== Proteome of purified Plasmodium berghei ANKA zygotes (1 to 396 of 1190) ==

Zygotes form in the mosquito midgut shortly after male and female gametes fuse. They then develop into motile ookinetes that cross the gut wall and become oocysts. Here, zygotes of the parental P. berghei ANKA line expressing GFP were purified and treated with saponin to remove host red-cell material, and the whole parasite proteome was measured. Mouse proteins were excluded from the list.

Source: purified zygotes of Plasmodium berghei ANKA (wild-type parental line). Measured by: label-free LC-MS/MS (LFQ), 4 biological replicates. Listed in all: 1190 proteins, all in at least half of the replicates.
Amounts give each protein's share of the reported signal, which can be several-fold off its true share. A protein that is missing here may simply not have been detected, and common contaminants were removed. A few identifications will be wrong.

rank	gene_name	protein	amount (%)
1	PBANKA_1133400	elongation factor 1-alpha	3.8
2	PBANKA_0711900	heat shock protein 70	3.8
3	LDH	L-lactate dehydrogenase	3.5
4	PBANKA_0805700	heat shock protein 90, putative	3.5
5	PBANKA_1326400	glyceraldehyde-3-phosphate dehydrogenase	3.3
6	PBANKA_1308600	fructose-bisphosphate aldolase 2	3.2
7	BIP	Endoplasmic reticulum chaperone BIP	2.5
8	PBANKA_0702800	protein disulfide isomerase	2.1
9	ENO	Enolase	1.8
10	PBANKA_0823400	phosphoglycerate kinase, putative	1.7
11	PBANKA_0712600	14-3-3 protein	1.7
12	PBANKA_0417700	alpha tubulin 1	1.6
13	PBANKA_1113000	purine nucleoside phosphorylase, putative	1.6
14	ACT1	Actin-1	1.5
15	PBANKA_1314800	elongation factor 2, putative	1.4
16	PBANKA_1125600	pyruvate kinase, putative	1.2
17	PBANKA_1437300	endoplasmin, putative	1
18	PBANKA_1206900	tubulin beta chain, putative	0.98
19	PBANKA_1210800	hypoxanthine-guanine phosphoribosyltransferase, putative	0.96
20	PBANKA_1302800	thioredoxin peroxidase 1	0.86
21	PBANKA_0938400	endoplasmic reticulum-resident calcium binding protein, putative	0.77
22	PBANKA_0826700	conserved Plasmodium protein, unknown function	0.76
23	PBANKA_1423300	DNA/RNA-binding protein Alba 1, putative	0.76
24	PBANKA_1360300	DNA/RNA-binding protein Alba 4, putative	0.74
25	PBANKA_1340400	lactate dehydrogenase, putative	0.73
26	PBANKA_1410300	M1-family alanyl aminopeptidase, putative	0.65
27	PBANKA_0604300	tetratricopeptide repeat protein, putative	0.6
28	PBANKA_1214000	heat shock protein 60, putative	0.59
29	PBANKA_1235600	adenosylhomocysteinase, putative	0.57
30	ADA	Adenosine deaminase	0.56
31	PBANKA_0515000	ookinete surface protein P25	0.55
32	PBANKA_1303800	triosephosphate isomerase, putative	0.54
33	PBANKA_1238800	karyopherin beta, putative	0.54
34	PBANKA_0703900	receptor for activated c kinase, putative	0.53
35	PBANKA_1219300	heat shock protein 110, putative	0.53
36	PBANKA_1300700	LCCL domain-containing protein	0.53
37	PBANKA_1016700	leucine-rich repeat protein	0.5
38	PBANKA_0603200	eukaryotic translation initiation factor 5A, putative	0.5
39	PBANKA_0514900	ookinete surface protein P28	0.48
40	PBANKA_0928100	phosphoglycerate mutase, putative	0.48
41	PBANKA_1137800	glideosome-associated connector	0.44
42	PBANKA_1331900	eukaryotic initiation factor 4a, putative	0.44
43	PBANKA_1352000	elongation factor 1-gamma, putative	0.44
44	PBANKA_1137900	proliferating cell nuclear antigen 1, putative	0.43
45	PBANKA_1118600	cell division cycle protein 48 homologue, putative	0.43
46	PBANKA_1441100	haloacid dehalogenase-like hydrolase, putative	0.43
47	PBANKA_0932200	peptidyl-prolyl cis-trans isomerase, putative	0.4
48	PBANKA_0505800	deoxyribose-phosphate aldolase, putative	0.39
49	PBANKA_0816400	ATP-dependent 6-phosphofructokinase, putative	0.37
50	PBANKA_1449000	microgamete surface protein MiGS, putative	0.36
51	PBANKA_1034400	plasmepsin IV	0.34
52	PBANKA_1439200	polyadenylate-binding protein 1, putative	0.33
53	PBANKA_0308600	asparagine--tRNA ligase, putative	0.32
54	PBANKA_0930300	GTP-binding nuclear protein RAN/TC4, putative	0.32
55	PBANKA_1450200	serine hydroxymethyltransferase, putative	0.31
56	PBANKA_1242300	Hsc70-interacting protein	0.31
57	PBANKA_1137000	bergheilysin	0.31
58	PBANKA_0914400	heat shock protein 70, putative	0.31
59	PBANKA_0918000	60S acidic ribosomal protein P0, putative	0.31
60	PBANKA_0602700	nucleosome assembly protein, putative	0.29
61	PBANKA_0405200	T-complex protein 1 subunit beta, putative	0.29
62	PBANKA_0611600	ribonucleoside-diphosphate reductase large subunit, putative	0.29
63	PBANKA_1357200	heat shock protein 110, putative	0.29
64	PBANKA_1213600	cysteine--tRNA ligase, putative	0.28
65	PBANKA_0204500	LCCL domain-containing protein, putative	0.28
66	PBANKA_0407700	60S acidic ribosomal protein P2, putative	0.26
67	PBANKA_1102200	merozoite surface protein 8	0.26
68	PBANKA_1217700	ATP-dependent RNA helicase DDX6	0.25
69	PBANKA_0405400	40S ribosomal protein S12, putative	0.25
70	PBANKA_1216500	peptidyl-prolyl cis-trans isomerase, putative	0.25
71	PBANKA_0914300	protein disulfide isomerase related protein, putative	0.24
72	PBANKA_0306800	ATP-dependent RNA helicase UAP56, putative	0.24
73	PBANKA_1210900	phosphoglucomutase, putative	0.24
74	PBANKA_1035200	LCCL domain-containing protein	0.24
75	PBANKA_1030600	p1/s1 nuclease, putative	0.24
76	PBANKA_1320900	thioredoxin 1, putative	0.23
77	PBANKA_1142400	nucleoside diphosphate kinase b, putative	0.23
78	PBANKA_0310900	T-complex protein 1 subunit theta, putative	0.23
79	PBANKA_1362900	lysine--tRNA ligase, putative	0.23
80	PBANKA_0819900	nucleosome assembly protein	0.23
81	PBANKA_1010500	Hsp70/Hsp90 organizing protein, putative	0.23
82	PBANKA_0404800	FAD-dependent glycerol-3-phosphate dehydrogenase, putative	0.23
83	PBANKA_1365500	exported protein IBIS1	0.23
84	PBANKA_0942500	thioredoxin, putative	0.23
85	PBANKA_0610900	HSP40, subfamily A, putative	0.22
86	PBANKA_1008800	glucose-6-phosphate isomerase, putative	0.22
87	PBANKA_1432200	male development gene 1	0.22
88	PBANKA_1117700	malate dehydrogenase, putative	0.22
89	PBANKA_0203000	chromatin assembly factor 1 protein WD40 domain, putative	0.22
90	PBANKA_1122900	hexokinase, putative	0.22
91	PBANKA_1309900	M17 leucyl aminopeptidase, putative	0.22
92	PBANKA_1218200	T-complex protein 1 subunit epsilon, putative	0.21
93	PBANKA_1450300	ATP synthase subunit beta, mitochondrial	0.21
94	PBANKA_1444100	T-complex protein 1 subunit gamma, putative	0.21
95	SEY1	Protein SEY1 homolog	0.21
96	PBANKA_1134100	T-complex protein 1 subunit delta, putative	0.21
97	PBANKA_1237800	multidrug resistance protein 1, putative	0.2
98	PBANKA_0833000	profilin	0.2
99	PBANKA_0943600	60S acidic ribosomal protein P1, putative	0.2
100	PBANKA_0404700	glutaredoxin 1, putative	0.19
101	PBANKA_0109100	transketolase, putative	0.19
102	PBANKA_1318400	6-phosphogluconate dehydrogenase, decarboxylating, putative	0.19
103	PBANKA_1126200	protein DJ-1, putative	0.19
104	RPS2	Small ribosomal subunit protein uS2	0.19
105	PBANKA_1019500	60S ribosomal protein L5, putative	0.19
106	PBANKA_1426900	ATP-dependent RNA helicase DBP1, putative	0.18
107	PBANKA_1463000	osmiophilic body protein G377	0.18
108	PBANKA_1031900	eukaryotic translation initiation factor 2 subunit gamma, putative	0.18
109	PBANKA_0615400	serine--tRNA ligase, putative	0.18
110	PBANKA_1030300	nuclear transport factor 2, putative	0.18
111	RhopH2	High molecular weight rhoptry protein 2	0.18
112	PBANKA_1318100	aminopeptidase P, putative	0.18
113	PBANKA_1010800	CCR4-associated factor 16, putative	0.17
114	PBANKA_0107100	proteasome subunit alpha type-2, putative	0.17
115	PBANKA_1215600	40S ribosomal protein S3A, putative	0.17
116	PBANKA_1111400	inositol-3-phosphate synthase, putative	0.17
117	PBANKA_1106700	60S ribosomal protein L4, putative	0.17
118	PBANKA_1026200	NADP-specific glutamate dehydrogenase, putative	0.17
119	PBANKA_0416600	replication protein A1, small fragment	0.17
120	PBANKA_0916200	T-complex protein 1 subunit alpha, putative	0.16
121	PBANKA_1130500	proteasome subunit alpha type-7, putative	0.16
122	PBANKA_1406700	carbamoyl phosphate synthetase, putative	0.16
123	PBANKA_1010600	calmodulin, putative	0.16
124	PBANKA_0416000	high molecular weight rhoptry protein 3, putative	0.16
125	PBANKA_1440700	ubiquitin-activating enzyme E1, putative	0.16
126	PBANKA_1018500	transcription factor BTF3, putative	0.15
127	PBANKA_0831000	merozoite surface protein 1	0.15
128	PBANKA_0107300	T-complex protein 1 subunit zeta, putative	0.15
129	PBANKA_1016300	proliferation-associated protein 2g4, putative	0.15
130	PBANKA_1365200	thioredoxin-related protein, putative	0.15
131	PBANKA_1305100	60S ribosomal protein L1, putative	0.14
132	PBANKA_1127700	nicotinate phosphoribosyltransferase, putative	0.14
133	PBANKA_1358600	isocitrate dehydrogenase	0.14
134	PBANKA_0406500	T-complex protein 1 subunit eta, putative	0.13
135	PBANKA_1310800	40S ribosomal protein S5, putative	0.13
136	PBANKA_0941800	histone H2B, putative	0.13
137	PBANKA_1359200	DNA/RNA-binding protein Alba 2, putative	0.13
138	PBANKA_1207200	adenylate kinase, putative	0.13
139	PBANKA_1211000	GMP synthase	0.13
140	PBANKA_1329300	40S ribosomal protein S3, putative	0.12
141	PBANKA_1364300	glycerol kinase, putative	0.12
142	PBANKA_1116800	conserved Plasmodium protein, unknown function	0.12
143	PBANKA_1036600	ribonucleoside-diphosphate reductase small chain, putative	0.12
144	CDPK4	Calcium-dependent protein kinase 4	0.12
145	PBANKA_0807600	40S ribosomal protein S11, putative	0.12
146	PBANKA_1223100	proteasome subunit alpha type-6, putative	0.11
147	PBANKA_1456200	rab specific GDP dissociation inhibitor, putative	0.11
148	PBANKA_1204400	DNA/RNA-binding protein Alba 3, putative	0.11
149	PBANKA_0407600	asparagine synthetase	0.11
150	PBANKA_0107400	ornithine aminotransferase, putative	0.11
151	PBANKA_1329700	26S proteasome regulatory subunit RPN2, putative	0.11
152	PBANKA_1003800	V-type proton ATPase subunit B, putative	0.11
153	PBANKA_1321000	conserved Plasmodium protein, unknown function	0.11
154	PBANKA_1346600	glutamine--tRNA ligase, putative	0.11
155	PBANKA_0408400	phosphoglycerate mutase, putative	0.11
156	eIF2alpha	Eukaryotic translation initiation factor 2 subunit 1	0.11
157	TCTP	Translationally-controlled tumor protein homolog	0.11
158	PBANKA_1422700	superoxide dismutase	0.1
159	PBANKA_0910200	protein phosphatase PPM2	0.1
160	PBANKA_1338300	60S ribosomal protein L6, putative	0.1
161	PBANKA_1410400	V-type proton ATPase catalytic subunit A, putative	0.1
162	PBANKA_1301400	proteasome subunit alpha type-1, putative	0.1
163	PBANKA_0941500	40S ribosomal protein S4, putative	0.1
164	PBANKA_1301300	trailer hitch homolog	0.1
165	PBANKA_1103100	actin-depolymerizing factor 1	0.1
166	PBANKA_0520200	ADP/ATP transporter on adenylate translocase, putative	0.1
167	PBANKA_1135700	CUGBP Elav-like family member 1, putative	0.1
168	PBANKA_0814200	elongation factor 1-beta, putative	0.1
169	PBANKA_0912300	tudor staphylococcal nuclease, putative	0.099
170	PBANKA_1362000	glutamate--tRNA ligase, putative	0.098
171	PBANKA_1410000	26S protease regulatory subunit 7, putative	0.098
172	PBANKA_1317400	HSP90 co-chaperone p23, putative	0.098
173	PBANKA_1444000	macrophage migration inhibitory factor	0.097
174	PB45/48	Gametocyte surface protein P45/48	0.097
175	PBANKA_1214200	ribonucleoside-diphosphate reductase small chain, putative	0.097
176	PBANKA_0305100	serine repeat antigen 1	0.096
177	PBANKA_1032700	CUGBP Elav-like family member 2, putative	0.093
178	PBANKA_1033900	40S ribosomal protein S8e, putative	0.092
179	PB47	Female gametocyte surface protein P47	0.091
180	PBANKA_1355100	40S ribosomal protein S6, putative	0.091
181	PBANKA_1206100	eukaryotic translation initiation factor 3 subunit D, putative	0.091
182	PBANKA_1409600	meiosis-specific nuclear structural protein 1, putative	0.09
183	PBANKA_0922300	threonine--tRNA ligase, putative	0.087
184	PBANKA_1202400	60S ribosomal protein L13, putative	0.087
185	ACT2	Actin-2	0.085
186	PBANKA_0823100	S-adenosylmethionine synthetase, putative	0.085
187	PBANKA_1012800	voltage-dependent anion-selective channel protein, putative	0.085
188	PBANKA_0929900	heat shock protein 90, putative	0.085
189	PBANKA_0920800	CRAL/TRIO domain-containing protein, putative	0.084
190	PBANKA_0833100	M18 aspartyl aminopeptidase, putative	0.084
191	PBANKA_0808200	proteasome subunit alpha type-3, putative	0.083
192	PBANKA_0931100	conserved Plasmodium protein, unknown function	0.082
193	PBANKA_0418200	ras-related protein RAB7, putative	0.082
194	PBANKA_0303600	26S proteasome regulatory subunit RPN1, putative	0.082
195	PBANKA_0522800	40S ribosomal protein S19, putative	0.082
196	PBANKA_1214700	conserved Plasmodium protein, unknown function	0.082
197	PBANKA_0619100	40S ribosomal protein S5, putative	0.081
198	PBANKA_0823500	glutamine synthetase, putative	0.081
199	PBANKA_0302500	hexose transporter	0.08
200	PBANKA_1423500	60S ribosomal protein L13-2, putative	0.08
201	PBANKA_1206600	26S protease regulatory subunit 4, putative	0.08
202	PBANKA_1135000	YOP1-like protein, putative	0.079
203	PBANKA_0821700	inosine-5-monophosphate dehydrogenase, putative	0.079
204	PBANKA_1024900	DNA replication licensing factor MCM2, putative	0.079
205	PBANKA_1141700	ubiquitin-60S ribosomal protein L40, putative	0.079
206	PBANKA_1351900	60S ribosomal protein L6-2, putative	0.078
207	PBANKA_0919100	parasitophorous vacuolar protein 1	0.078
208	PBANKA_1327021	fam-a protein	0.078
209	PBANKA_0405500	60S ribosomal protein L7, putative	0.078
210	PBANKA_1424300	conserved Plasmodium protein, unknown function	0.077
211	PBANKA_0619200	secreted ookinete protein, putative	0.077
212	PBANKA_1457800	ADP-ribosylation factor GTPase-activating protein, putative	0.077
213	PBANKA_0619900	Obg-like ATPase 1, putative	0.076
214	PBANKA_0824700	thioredoxin reductase, putative	0.076
215	PBANKA_0305000	serine repeat antigen 2	0.075
216	PBANKA_1431050	10 kDa chaperonin, putative	0.075
217	PBANKA_1452000	conserved Plasmodium protein, unknown function	0.075
218	PBANKA_1324400	60S ribosomal protein L27, putative	0.075
219	PBANKA_0917900	26S protease regulatory subunit 6A, putative	0.074
220	PBANKA_1460400	peptidyl-prolyl cis-trans isomerase FKBP35, putative	0.072
221	PBANKA_1441400	proliferating cell nuclear antigen 2, putative	0.072
222	PBANKA_1419100	dihydrolipoyllysine-residue succinyltransferase component of 2-oxoglutarate dehydrogenase complex, putative	0.071
223	PBANKA_0712900	high mobility group protein B2	0.071
224	PBANKA_1443300	merozoite surface protein 9, putative	0.071
225	PBANKA_0931300	dipeptidyl aminopeptidase 1, putative	0.071
226	PBANKA_0919900	ATP-dependent 6-phosphofructokinase, putative	0.071
227	PBANKA_1400600	cytoadherence linked asexual protein, putative	0.07
228	PBANKA_1234800	40S ribosomal protein S9, putative	0.07
229	PBANKA_1023400	glutathione reductase, putative	0.07
230	PBANKA_1228000	1-cys peroxiredoxin, putative	0.07
231	PBANKA_1415600	DNA replication licensing factor MCM4, putative	0.07
232	PBANKA_0505100	ADP-ribosylation factor, putative	0.07
233	PBANKA_1121700	leucine--tRNA ligase, putative	0.069
234	PBANKA_1401300	40S ribosomal protein S7, putative	0.068
235	PBANKA_0924900	translation elongation factor EF-1, subunit alpha, putative	0.068
236	PBANKA_0518700	methionine--tRNA ligase, putative	0.068
237	PBANKA_0811300	exportin-7, putative	0.067
238	PBANKA_1456100	40S ribosomal protein S17, putative	0.067
239	PBANKA_0916100	nucleic acid binding protein, putative	0.066
240	PBANKA_1222900	26S proteasome regulatory subunit RPN10, putative	0.066
241	PBANKA_1429600	proline--tRNA ligase	0.066
242	PBANKA_1461800	26S protease regulatory subunit 8, putative	0.066
243	PBANKA_1228200	glutamate dehydrogenase, putative	0.066
244	PBANKA_0803600	importin-7, putative	0.066
245	PBANKA_0207000	calcium-transporting ATPase, putative	0.066
246	PBANKA_1239900	acyl-CoA synthetase, putative	0.064
247	PBANKA_1130400	proteasome subunit alpha type-4, putative	0.063
248	PBANKA_1135100	40S ribosomal protein S15, putative	0.063
249	PBANKA_1023900	glutathione S-transferase, putative	0.063
250	PBANKA_1418900	ras-related protein Rab-11A	0.062
251	PBANKA_0401500	exportin-1, putative	0.062
252	PBANKA_0211500	proteasome subunit alpha type-5, putative	0.061
253	PBANKA_1209800	proteasome subunit beta type-5, putative	0.061
254	PBANKA_1226500	proteasome subunit beta type-4, putative	0.061
255	PBANKA_0834400	mitochondrial-processing peptidase subunit beta, putative	0.061
256	PBANKA_0209200	parasite-infected erythrocyte surface protein	0.06
257	PBANKA_0618900	conserved Plasmodium protein, unknown function	0.06
258	PBANKA_1138200	RuvB-like helicase 3, putative	0.06
259	PBANKA_1210200	PRE-binding protein, putative	0.06
260	PBANKA_1112300	ras-related protein Rab-1B, putative	0.06
261	PBANKA_1241800	DNA replication licensing factor MCM3, putative	0.06
262	PBANKA_0205400	proteasome subunit beta type-3, putative	0.059
263	PBANKA_0204200	tubulin-specific chaperone a, putative	0.059
264	PBANKA_1013200	succinyl-CoA ligase	0.059
265	PBANKA_1028300	serine/threonine protein phosphatase PP1	0.059
266	PBANKA_1428700	eukaryotic translation initiation factor 3 subunit A, putative	0.059
267	PBANKA_1022300	mannose-1-phosphate guanyltransferase, putative	0.059
268	PBANKA_0721700	ran-specific GTPase-activating protein 1, putative	0.058
269	PBANKA_0717800	60S ribosomal protein L15, putative	0.057
270	PBANKA_0819000	glideosome-associated protein 50, putative	0.057
271	PBANKA_1205000	single-strand telomeric DNA-binding protein GBP2, putative	0.056
272	PBANKA_1452300	conserved protein, unknown function	0.056
273	PBANKA_1232200	FACT complex subunit SPT16	0.056
274	PBANKA_1446800	60 kDa chaperonin, putative	0.055
275	PBANKA_0715900	ubiquitin carboxyl-terminal hydrolase 13, putative	0.055
276	PBANKA_1231700	60S ribosomal protein L2, putative	0.055
277	PBANKA_1411100	2-oxoisovalerate dehydrogenase subunit alpha, mitochondrial	0.055
278	PBANKA_0414600	40S ribosomal protein S15A, putative	0.055
279	PBANKA_1232100	serine/arginine-rich splicing factor 1, putative	0.055
280	PBANKA_1446900	dihydrolipoyl dehydrogenase, mitochondrial, putative	0.055
281	SERA3	Serine-repeat antigen protein 3	0.055
282	ADSS	Adenylosuccinate synthetase	0.055
283	PBANKA_0511900	60S ribosomal protein L3, putative	0.054
284	PBANKA_1434700	clathrin heavy chain, putative	0.054
285	PBANKA_1354500	60S ribosomal protein L18-2, putative	0.054
286	PBANKA_1347700	isoleucine--tRNA ligase, putative	0.054
287	PBANKA_1315500	sortilin, putative	0.054
288	PBANKA_0827500	glutamine-dependent NAD(+) synthetase, putative	0.054
289	PBANKA_0614500	eukaryotic translation initiation factor 3 subunit I, putative	0.053
290	PBANKA_1404900	26S protease regulatory subunit 10B, putative	0.053
291	PBANKA_1145900	membrane associated histidine-rich protein 1b	0.053
292	PBANKA_0934200	ubiquitin domain-containing protein DSK2, putative	0.053
293	PBANKA_1113400	secreted ookinete protein	0.053
294	PBANKA_0617100	60S ribosomal protein L11a, putative	0.052
295	PBANKA_0715600	26S protease regulatory subunit 6B, putative	0.052
296	PBANKA_1143600	alanine--tRNA ligase, putative	0.052
297	PBANKA_1131600	DNA replication licensing factor MCM6, putative	0.052
298	PBANKA_1423600	40S ribosomal protein S16, putative	0.051
299	PBANKA_1438000	cAMP-dependent protein kinase regulatory subunit, putative	0.051
300	PBANKA_0604800	eukaryotic translation initiation factor 3 subunit C, putative	0.051
301	PBANKA_0938500	succinyl-CoA synthetase alpha subunit, putative	0.051
302	PBANKA_1222800	tyrosine--tRNA ligase, putative	0.05
303	PBANKA_1131900	serine/threonine protein phosphatase 5	0.05
304	PBANKA_0718800	small GTP-binding protein sar1, putative	0.05
305	PBANKA_1105300	conserved Plasmodium protein, unknown function	0.05
306	PBANKA_1022000	40S ribosomal protein S25, putative	0.049
307	PBANKA_1306200	tRNA import protein tRIP, putative	0.049
308	PBANKA_1115200	conserved Plasmodium protein, unknown function	0.049
309	PBANKA_1038200	nuclear formin-like protein MISFIT	0.048
310	PBANKA_0208000	cyclase-associated protein	0.048
311	PBANKA_1338400	V-type proton ATPase subunit G, putative	0.048
312	PBANKA_0903600	dynamin-like protein, putative	0.048
313	PBANKA_0803100	DNA replication licensing factor MCM7, putative	0.047
314	PBANKA_0407300	conserved Plasmodium protein, unknown function	0.047
315	PBANKA_1425100	karyopherin alpha, putative	0.047
316	PBANKA_1319500	LCCL domain-containing protein	0.047
317	PBANKA_0708000	protein transport protein SEC23, putative	0.047
318	PBANKA_1126400	transportin, putative	0.047
319	PBANKA_0719300	bifunctional dihydrofolate reductase-thymidylate synthase, putative	0.047
320	PBANKA_1237900	mitochondrial-processing peptidase subunit alpha, putative	0.047
321	PBANKA_1234200	40S ribosomal protein S24, putative	0.046
322	PBANKA_1416300	40S ribosomal protein S19, putative	0.046
323	PBANKA_0410300	26S proteasome regulatory subunit RPN12, putative	0.046
324	PBANKA_1104800	actin-like protein, putative	0.046
325	PBANKA_0313800	ATP synthase F1, alpha subunit, putative	0.046
326	PBANKA_1320500	V-type H(+)-translocating pyrophosphatase, putative	0.046
327	PBANKA_0937700	60S ribosomal protein L36, putative	0.045
328	PBANKA_1303300	cytochrome b-c1 complex subunit Rieske, putative	0.045
329	PBANKA_1017900	phosphoenolpyruvate carboxylase	0.045
330	PBANKA_1453300	acyl-CoA synthetase, putative	0.045
331	PBANKA_1018600	60S ribosomal protein L21, putative	0.045
332	PBANKA_1009500	NAD(P)H-dependent glutamate synthase, putative	0.045
333	PBANKA_1232500	eukaryotic translation initiation factor 3 subunit B, putative	0.045
334	PBANKA_0502200	26S proteasome regulatory subunit p55, putative	0.044
335	PBANKA_0610400	non-SERCA-type Ca2+ -transporting P-ATPase, putative	0.044
336	PBANKA_0720300	eukaryotic translation initiation factor 3 subunit M, putative	0.044
337	PBANKA_0938600	casein kinase 2, alpha subunit	0.044
338	PBANKA_1018400	protein arginine N-methyltransferase 1, putative	0.044
339	PBANKA_1343300	proteasome subunit beta type-7, putative	0.043
340	PBANKA_1117500	ribosomal protein L27a, putative	0.043
341	PBANKA_0517200	haloacid dehalogenase-like hydrolase, putative	0.043
342	PBANKA_0941900	histone H4, putative	0.043
343	PBANKA_0832600	proteasome subunit beta type-6, putative	0.043
344	ICP	Falstatin	0.043
345	PBANKA_0922100	40S ribosomal protein S18, putative	0.043
346	PBANKA_1417300	translocation protein SEC63, putative	0.043
347	PBANKA_0506700	citrate synthase, mitochondrial, putative	0.042
348	PBANKA_1328100	ATP synthase (C/AC39) subunit, putative	0.042
349	PBANKA_0503600	60S ribosomal protein L30e, putative	0.042
350	PBANKA_0904100	ras-related protein Rab-6	0.042
351	PBANKA_1127800	DnaJ protein, putative	0.041
352	PBANKA_1004000	cytosolic glyoxalase II, putative	0.04
353	PBANKA_0404600	activator of Hsp90 ATPase, putative	0.04
354	PBANKA_0623300	tryptophan-rich protein	0.04
355	PBANKA_1346700	60S ribosomal protein L23, putative	0.04
356	PBANKA_0928200	conserved Plasmodium protein, unknown function	0.04
357	PBANKA_1218900	elongation factor 1-delta, putative	0.04
358	PBANKA_0623100	tryptophan-rich protein	0.039
359	PBANKA_1013100	60S ribosomal protein L14, putative	0.039
360	PBANKA_0314500	40S ribosomal protein S26, putative	0.039
361	PBANKA_1104200	2-oxoisovalerate dehydrogenase subunit beta, mitochondrial, putative	0.039
362	PBANKA_1351800	26S proteasome regulatory subunit RPN3, putative	0.039
363	PBANKA_0311000	protein transport protein SEC31, putative	0.039
364	PBANKA_1144000	26S proteasome regulatory subunit RPN11, putative	0.038
365	PBANKA_1019400	60S ribosomal protein L7-3, putative	0.038
366	PBANKA_1354400	60S ribosomal protein L18, putative	0.038
367	PBANKA_1452600	calcyclin binding protein, putative	0.038
368	PBANKA_1334100	proteasome subunit beta type-2, putative	0.038
369	PBANKA_0824800	polyadenylate-binding protein 2, putative	0.038
370	PBANKA_1317500	glucose-6-phosphate dehydrogenase-6-phosphogluconolactonase, putative	0.038
371	PBANKA_1008500	translocon component PTEX150	0.037
372	PBANKA_0921300	deoxyuridine 5-triphosphate nucleotidohydrolase, putative	0.037
373	PBANKA_0919300	spermidine synthase, putative	0.037
374	PBANKA_1305300	FACT complex subunit SSRP1, putative	0.036
375	PBANKA_1452500	conserved Plasmodium protein, unknown function	0.036
376	PBANKA_0817700	RNA-binding protein musashi, putative	0.036
377	PBANKA_1242800	eukaryotic translation initiation factor 3 subunit E, putative	0.036
378	PBANKA_0410600	60S ribosomal protein L26, putative	0.036
379	PBANKA_0714000	meiotic recombination protein DMC1	0.036
380	PBANKA_1312700	gamete egress and sporozoite traversal protein	0.036
381	PBANKA_0110400	eukaryotic translation initiation factor 3 subunit L, putative	0.036
382	PBANKA_0316200	Plasmodium exported protein, unknown function	0.035
383	PBANKA_1039600	26S proteasome regulatory subunit RPN6, putative	0.035
384	PBANKA_0809100	proteasome activator 28 subunit beta, putative	0.035
385	PBANKA_0617900	ferrodoxin reductase-like protein, putative	0.035
386	PBANKA_0908800	conserved Plasmodium protein, unknown function	0.035
387	GET3	ATPase ASNA1 homolog	0.034
388	PBANKA_1037300	conserved Plasmodium protein, unknown function	0.034
389	PBANKA_1134200	pyrroline-5-carboxylate reductase, putative	0.034
390	PBANKA_1231800	60S ribosomal protein L12, putative	0.034
391	PBANKA_0939600	polyadenylate-binding protein-interacting protein 1, putative	0.034
392	PBANKA_1120100	conserved Plasmodium protein, unknown function	0.033
393	PBANKA_1038000	cytochrome c, putative	0.033
394	PBANKA_1426700	hydroxymethyldihydropterin pyrophosphokinase-dihydropteroate synthase, putative	0.033
395	PBANKA_0210200	aspartate--tRNA ligase, putative	0.032
396	PBANKA_1310400	centrin-2, putative	0.032

Translation elongation factors, the chaperones HSP70, HSP90 and BiP, and glycolytic enzymes such as lactate dehydrogenase, GAPDH, aldolase and enolase are at the top, as expected for a parasite that relies on glycolysis for energy. The ookinete surface proteins P25 and P28 rank high, which fits a post-fertilization sexual stage. Purified zygote preparations can still contain unfertilized females and other sexual forms, so some proteins may come from those cells.